**Vitis vinifera VIT_05s0077g01430, Importin subunit alpha**

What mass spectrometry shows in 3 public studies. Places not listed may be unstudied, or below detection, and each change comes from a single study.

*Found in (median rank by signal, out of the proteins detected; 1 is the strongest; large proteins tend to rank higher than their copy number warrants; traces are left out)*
leaf (Vitis vinifera with Grapevine red blotch virus); rank 1100 of 3000 (1 study)
berry skin; rank 630 of 1000 (1 study)
young leaf; rank 1100 of 2400 (1 study)
berry skin (Vitis vinifera with Vitis berlandieri with Vitis riparia); rank 700 of 1000 (1 study)
young leaf (Vitis vinifera with Grapevine red blotch virus); rank 1100 of 2400 (1 study)
leaf petiole (Vitis vinifera with Grapevine red blotch virus); rank 1400 of 4000 (1 study)
leaf; rank 1200 of 2900 (1 study)
leaf petiole; rank 1700 of 3900 (1 study)

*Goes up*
post-veraison vs pre-veraison, in berry mesocarp of Niagara Rosada grapevine: 2.5× (n=3)
post-veraison vs veraison, in berry mesocarp of Niagara Rosada grapevine: 2.1× (n=3)